# Cpa5, Carboxypeptidase A5, Mus musculus

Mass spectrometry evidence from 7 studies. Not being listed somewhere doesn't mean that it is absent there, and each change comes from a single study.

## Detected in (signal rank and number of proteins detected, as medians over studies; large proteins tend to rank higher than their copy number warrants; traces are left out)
* sperm: no. 850 of 4200 (3 studies, 280 to 1500)
* testis: no. 4300 of 8400 (1 study)

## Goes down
* sperm from the cauda epididymis of 8-week-old male mice | Tmem232 knockout vs wild type | 3.3× (n=3)
* testes of adult mice | Mov10l1 conditional knockout vs littermate control | quantified only in Control (n=5)
* testis of six-week-old male C57 mice | NHWD870 (4 mg/kg, 3 weeks) vs untreated | 2.2× (n=3)